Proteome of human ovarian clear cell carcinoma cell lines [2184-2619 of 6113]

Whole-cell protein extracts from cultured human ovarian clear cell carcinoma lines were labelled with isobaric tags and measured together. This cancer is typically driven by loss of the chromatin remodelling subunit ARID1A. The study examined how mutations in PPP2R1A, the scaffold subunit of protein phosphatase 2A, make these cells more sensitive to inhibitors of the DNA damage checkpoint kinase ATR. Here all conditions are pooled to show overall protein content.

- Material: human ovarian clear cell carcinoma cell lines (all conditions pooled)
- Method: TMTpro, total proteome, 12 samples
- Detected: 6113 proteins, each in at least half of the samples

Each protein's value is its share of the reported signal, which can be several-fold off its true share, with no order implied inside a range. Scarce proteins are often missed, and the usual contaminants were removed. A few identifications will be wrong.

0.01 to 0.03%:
- AARSD1 [Q9BTE6]
- AASS [Q9UDR5]
- ABCC4 [O15439]
- ABHD16A [O95870]
- ACAA1 [P09110]
- ACBD3 [Q9H3P7]
- ACOT13 [Q9NPJ3]
- ADAM17 [P78536]
- ADD3 [Q9UEY8]
- AIDA [Q96BJ3]
- AK2 [P54819]
- AKAP8L [Q9ULX6]
- AKR7A2 [O43488]
- ALDH3A2 [P51648]
- ANK1 [P16157]
- ANKMY2 [Q8IV38]
- AP3M1 [Q9Y2T2]
- APBB1IP [Q7Z5R6]
- APOL2 [Q9BQE5]
- APRT [P07741]
- ARF1 [P84077]
- ARHGAP4 [P98171]
- ARHGEF28 [Q8N1W1]
- ARHGEF7 [Q14155]
- ARIH2 [O95376]
- ARMC8 [Q8IUR7]
- ARPC3 [O15145]
- ATAD1 [Q8NBU5]
- ATG3 [Q9NT62]
- ATG7 [O95352]
- ATOX1 [O00244]
- ATP1B3 [P54709]
- ATP2B1 [P20020]
- ATP5MC1 [P05496]
- ATP5PF [P18859]
- ATP6V0A1 [Q93050]
- AUP1 [Q9Y679]
- BABAM1 [Q9NWV8]
- BAG3 [O95817]
- BAIAP2L1 [Q9UHR4]
- BANF1 [O75531]
- BAX [Q07812]
- BCKDHA [P12694]
- BCL9L [Q86UU0]
- BLTP3A [Q6BDS2]
- BOLA2 [Q9H3K6]
- BTAF1 [O14981]
- BYSL [Q13895]
- C2CD5 [Q86YS7]
- C9orf78 [Q9NZ63]
- CA2 [P00918]
- CASP7 [P55210]
- CBX8 [Q9HC52]
- CCDC186 [Q7Z3E2]
- CCDC22 [O60826]
- CCDC90B [Q9GZT6]
- CCND1 [P24385]
- CDC42BPA [Q5VT25]
- CDK2 [P24941]
- CEP131 [Q9UPN4]
- CEP43 [O95684]
- CETN2 [P41208]
- CFL2 [Q9Y281]
- CHMP4A [Q9BY43]
- CHUK [O15111]
- CLPTM1 [O96005]
- CNOT2 [Q9NZN8]
- CNOT9 [Q92600]
- COA7 [Q96BR5]
- COG4 [Q9H9E3]
- COG8 [Q96MW5]
- COPE [O14579]
- COX5A [P20674]
- COX6B1 [P14854]
- CPM [P14384]
- CRABP2 [P29373]
- CRYBG3 [Q68DQ2]
- CRYZL1 [O95825]
- CSNK2A2 [P19784]
- CSTF1 [Q05048]
- CTDP1 [Q9Y5B0]
- CTNNBL1 [Q8WYA6]
- CUX1 [P39880]
- CWC22 [Q9HCG8]
- CYP20A1 [Q6UW02]
- CZIB [Q9NWV4]
- DAG1 [Q14118]
- DBNL [Q9UJU6]
- DCP1B [Q8IZD4]
- DCTPP1 [Q9H773]
- DCUN1D1 [Q96GG9]
- DDAH2 [O95865]
- DDB2 [Q92466]
- DDX56 [Q9NY93]
- DENND10 [Q8TCE6]
- DGKA [P23743]
- DHX57 [Q6P158]
- DIABLO [Q9NR28]
- DLGAP4 [Q9Y2H0]
- DNAJA3 [Q96EY1]
- DNAJB4 [Q9UDY4]
- DPP9 [Q86TI2]
- DRG2 [P55039]
- DUT [P33316]
- EHHADH [Q08426]
- EHMT1 [Q9H9B1]
- EHMT2 [Q96KQ7]
- EIF3M [Q7L2H7]
- EIF4E [P06730]
- EIF6 [P56537]
- EP400 [Q96L91]
- ERI1 [Q8IV48]
- ETHE1 [O95571]
- EWSR1 [Q01844]
- EXOSC6 [Q5RKV6]
- EXOSC8 [Q96B26]
- FAM114A2 [Q9NRY5]
- FIP1L1 [Q6UN15]
- FKBP2 [P26885]
- FKBP8 [Q14318]
- FKBP9 [O95302]
- FLOT1 [O75955]
- FNTA [P49354]
- GABPA [Q06546]
- GALK1 [P51570]
- GATD3B [A0A0B4J2D5]
- GCLM [P48507]
- GGA1 [Q9UJY5]
- GGCX [P38435]
- GGT1 [P19440]
- GHITM [Q9H3K2]
- GIT1 [Q9Y2X7]
- GMDS [O60547]
- GMPR2 [Q9P2T1]
- GNG5 [P63218]
- GORASP2 [Q9H8Y8]
- GPAT3 [Q53EU6]
- GRK2 [P25098]
- GTF3C5 [Q9Y5Q8]
- GTPBP1 [O00178]
- GYG1 [P46976]
- H2AC21 [Q8IUE6]
- H2AX [P16104]
- H3C15 [Q71DI3]
- HACD3 [Q9P035]
- HAUS6 [Q7Z4H7]
- HEATR3 [Q7Z4Q2]
- HEXA [P06865]
- HMGA1 [P17096]
- HNRNPH2 [P55795]
- HOOK1 [Q9UJC3]
- HPS3 [Q969F9]
- HS2ST1 [Q7LGA3]
- HSD17B12 [Q53GQ0]
- HSPBP1 [Q9NZL4]
- IBTK [Q9P2D0]
- ICAM1 [P05362]
- IDH3B [O43837]
- IMPA2 [O14732]
- INPP5F [Q9Y2H2]
- INTS12 [Q96CB8]
- INTS4 [Q96HW7]
- INTS7 [Q9NVH2]
- IPO11 [Q9UI26]
- ISOC1 [Q96CN7]
- ISY1 [Q9ULR0]
- ITGB8 [P26012]
- ITPRID2 [P28290]
- IWS1 [Q96ST2]
- KAT8 [Q9H7Z6]
- KDM3A [Q9Y4C1]
- KIAA1217 [Q5T5P2]
- KIF1C [O43896]
- KIF20A [O95235]
- KIF21A [Q7Z4S6]
- KLC2 [Q9H0B6]
- KLHL13 [Q9P2N7]
- KNL1 [Q8NG31]
- KPNA6 [O60684]
- LACTB2 [Q53H82]
- LAMP2 [P13473]
- LMAN2L [Q9H0V9]
- LMO7 [Q8WWI1]
- LRRFIP2 [Q9Y608]
- LSM2 [Q9Y333]
- LUC7L2 [Q9Y383]
- MAGT1 [Q9H0U3]
- MAP4K4 [O95819]
- MAPK1 [P28482]
- MAPKAPK2 [P49137]
- MARCKSL1 [P49006]
- MCM3AP [O60318]
- MCTS1 [Q9ULC4]
- MED16 [Q9Y2X0]
- MED17 [Q9NVC6]
- METTL3 [Q86U44]
- MFAP1 [P55081]
- MICU2 [Q8IYU8]
- MIER1 [Q8N108]
- MRE11 [P49959]
- MRM3 [Q9HC36]
- MRPL12 [P52815]
- MRPL19 [P49406]
- MRPL37 [Q9BZE1]
- MRPL44 [Q9H9J2]
- MRPS31 [Q92665]
- MRPS7 [Q9Y2R9]
- MRPS9 [P82933]
- MSRA [Q9UJ68]
- MTCH2 [Q9Y6C9]
- MVD [P53602]
- MYLK [Q15746]
- MYO18A [Q92614]
- NADSYN1 [Q6IA69]
- NCDN [Q9UBB6]
- NCOR1 [O75376]
- NCSTN [Q92542]
- NDC1 [Q9BTX1]
- NDUFA4 [O00483]
- NDUFA9 [Q16795]
- NDUFAF4 [Q9P032]
- NDUFB10 [O96000]
- NDUFB5 [O43674]
- NECTIN2 [Q92692]
- NEDD1 [Q8NHV4]
- NEDD8 [Q15843]
- NELFA [Q9H3P2]
- NELFB [Q8WX92]
- NENF [Q9UMX5]
- NF2 [P35240]
- NFXL1 [Q6ZNB6]
- NHS [Q6T4R5]
- NID2 [Q14112]
- NIPSNAP1 [Q9BPW8]
- NOC4L [Q9BVI4]
- NOL6 [Q9H6R4]
- NPC2 [P61916]
- NT5C2 [P49902]
- NT5DC3 [Q86UY8]
- NTMT1 [Q9BV86]
- NUB1 [Q9Y5A7]
- NUSAP1 [Q9BXS6]
- OBSL1 [O75147]
- ORC2 [Q13416]
- OS9 [Q13438]
- OSBPL11 [Q9BXB4]
- OSBPL9 [Q96SU4]
- OTUD4 [Q01804]
- PAFAH1B2 [P68402]
- PAK1IP1 [Q9NWT1]
- PANK4 [Q9NVE7]
- PARG [Q86W56]
- PATJ [Q8NI35]
- PATL1 [Q86TB9]
- PCBD1 [P61457]
- PDCD10 [Q9BUL8]
- PDCL3 [Q9H2J4]
- PDE4D [Q08499]
- PELO [Q9BRX2]
- PFDN5 [Q99471]
- PGAM5 [Q96HS1]
- PGM2L1 [Q6PCE3]
- PHF10 [Q8WUB8]
- PHKB [Q93100]
- PI4K2A [Q9BTU6]
- PIK3R1 [P27986]
- PIK3R4 [Q99570]
- PIN1 [Q13526]
- PLCB4 [Q15147]
- PLEKHA2 [Q9HB19]
- PLIN2 [Q99541]
- PLOD3 [O60568]
- PML [P29590]
- PNKP [Q96T60]
- POLR1G [O15446]
- POLR2C [P19387]
- POLRMT [O00411]
- PPCS [Q9HAB8]
- PPHLN1 [Q8NEY8]
- PPIL1 [Q9Y3C6]
- PPIL4 [Q8WUA2]
- PPP1R9A [Q9ULJ8]
- PPP2R1B [P30154]
- PPP2R2A [P63151]
- PPP4R2 [Q9NY27]
- PPP6C [O00743]
- PPP6R1 [Q9UPN7]
- PRKACA [P17612]
- PRKCI [P41743]
- PRKRIP1 [Q9H875]
- PRPF18 [Q99633]
- PRPF38B [Q5VTL8]
- PRPSAP1 [Q14558]
- PRRC2B [Q5JSZ5]
- PSMB7 [Q99436]
- PSME3IP1 [Q9GZU8]
- PSMG1 [O95456]
- PTMS [P20962]
- PTPRJ [Q12913]
- PYCR2 [Q96C36]
- PYM1 [Q9BRP8]
- QNG1 [Q5T6V5]
- QPRT [Q15274]
- RAB11FIP1 [Q6WKZ4]
- RAB21 [Q9UL25]
- RAB5B [P61020]
- RAB5C [P51148]
- RAB8A [P61006]
- RALB [P11234]
- RASAL2 [Q9UJF2]
- RBBP5 [Q15291]
- RBM15 [Q96T37]
- RBM7 [Q9Y580]
- RBM8A [Q9Y5S9]
- RBPJ [Q06330]
- RCN2 [Q14257]
- RDH11 [Q8TC12]
- RDH14 [Q9HBH5]
- REPS1 [Q96D71]
- RFC2 [P35250]
- RHOA [P61586]
- RHOG [P84095]
- RIOK1 [Q9BRS2]
- RNF114 [Q9Y508]
- RPIA [P49247]
- RPL22L1 [Q6P5R6]
- RPS27A [P62979]
- RREB1 [Q92766]
- RTF2 [Q9BY42]
- RTN4 [Q9NQC3]
- S100A10 [P60903]
- SCAF1 [Q9H7N4]
- SCAF4 [O95104]
- SCAF8 [Q9UPN6]
- SDC4 [P31431]
- SDCBP [O00560]
- SEC24B [O95487]
- SEPTIN6 [Q14141]
- SERPINB6 [P35237]
- SH3BGRL3 [Q9H299]
- SIPA1L3 [O60292]
- SKIC8 [Q9GZS3]
- SLAIN2 [Q9P270]
- SLC25A10 [Q9UBX3]
- SLC39A10 [Q9ULF5]
- SMAP [O00193]
- SMARCAD1 [Q9H4L7]
- SMARCB1 [Q12824]
- SMARCE1 [Q969G3]
- SMC5 [Q8IY18]
- SNX12 [Q9UMY4]
- SNX3 [O60493]
- SNX4 [O95219]
- SPAST [Q9UBP0]
- SPATS2L [Q9NUQ6]
- SPC24 [Q8NBT2]
- SPR [P35270]
- SPRY1 [O43609]
- SPRY4 [Q9C004]
- SPTLC1 [O15269]
- SRA1 [Q9HD15]
- SREK1 [Q8WXA9]
- SRGAP2 [O75044]
- SRPK2 [P78362]
- SRSF5 [Q13243]
- SRSF7 [Q16629]
- STRN3 [Q13033]
- STX5 [Q13190]
- STXBP4 [Q6ZWJ1]
- SUCLG1 [P53597]
- SUN2 [Q9UH99]
- SURF6 [O75683]
- SUZ12 [Q15022]
- TACC1 [O75410]
- TAF4 [O00268]
- TATDN1 [Q6P1N9]
- TBC1D13 [Q9NVG8]
- TBCB [Q99426]
- TBL1XR1 [Q9BZK7]
- TCF25 [Q9BQ70]
- TDRD7 [Q8NHU6]
- TDRKH [Q9Y2W6]
- THOC3 [Q96J01]
- THOC6 [Q86W42]
- TIMM13 [Q9Y5L4]
- TIMM9 [Q9Y5J7]
- TM9SF4 [Q92544]
- TMA7 [Q9Y2S6]
- TMEM43 [Q9BTV4]
- TMTC3 [Q6ZXV5]
- TNPO3 [Q9Y5L0]
- TOR1AIP2 [Q8NFQ8]
- TRAF2 [Q12933]
- TRAPPC11 [Q7Z392]
- TRAPPC3 [O43617]
- TRIM21 [P19474]
- TRIM32 [Q13049]
- TRIOBP [Q9H2D6]
- TRUB1 [Q8WWH5]
- TSG101 [Q99816]
- TSPAN14 [Q8NG11]
- TTC28 [Q96AY4]
- TTI1 [O43156]
- TUBGCP3 [Q96CW5]
- TWF2 [Q6IBS0]
- TXNDC17 [Q9BRA2]
- UBE2Q1 [Q7Z7E8]
- UBE2V2 [Q15819]
- UBE3C [Q15386]
- UBQLN4 [Q9NRR5]
- UBR1 [Q8IWV7]
- UBXN7 [O94888]
- UPP1 [Q16831]
- URB2 [Q14146]
- VIPAS39 [Q9H9C1]
- VIRMA [Q69YN4]
- VPS16 [Q9H269]
- VPS50 [Q96JG6]
- VPS53 [Q5VIR6]
- VTA1 [Q9NP79]
- WASH2P [Q6VEQ5]
- WBP4 [O75554]
- WDR33 [Q9C0J8]
- WDR5 [P61964]
- WDR6 [Q9NNW5]
- WDR70 [Q9NW82]
- WDR77 [Q9BQA1]
- WTAP [Q15007]
- XPO4 [Q9C0E2]
- YKT6 [O15498]
- YTHDF3 [Q7Z739]
- ZC2HC1A [Q96GY0]
- ZMYM2 [Q9UBW7]
- ZNF185 [O15231]
- ZNF280C [Q8ND82]
- ZNF598 [Q86UK7]